# Adcyap1, Pituitary adenylate cyclase-activating polypeptide in Rattus norvegicus

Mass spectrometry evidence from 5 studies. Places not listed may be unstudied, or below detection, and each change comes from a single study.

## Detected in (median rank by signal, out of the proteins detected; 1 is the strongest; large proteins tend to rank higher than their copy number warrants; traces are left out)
  amygdala | rank 20 of 76 (1 study)
  hypothalamus | rank 21 of 77 (1 study)
  nucleus accumbens | rank 25 of 64 (1 study)
  dorsal striatum | rank 26 of 66 (1 study)
  prefrontal cortex | rank 26 of 64 (1 study)
  spinal cord | rank 2900 of 5100 (2 studies, 1800 to 3900)
  hippocampus | rank 5500 of 8900 (2 studies, 4500 to 6600)